Os02g0654500 (Ubiquitin carboxyl-terminal hydrolase), Oryza sativa

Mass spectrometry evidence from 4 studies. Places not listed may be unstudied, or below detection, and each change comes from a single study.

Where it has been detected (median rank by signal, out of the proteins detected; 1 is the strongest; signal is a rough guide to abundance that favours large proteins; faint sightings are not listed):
seedling | #1800 of 4200 (1 study)
shoot (Oryza sativa with Rhizoctonia solani) | #2900 of 4300 (1 study)
shoot | #2900 of 4300 (1 study)
leaf | #4600 of 8200 (2 studies, 3600 to 5500)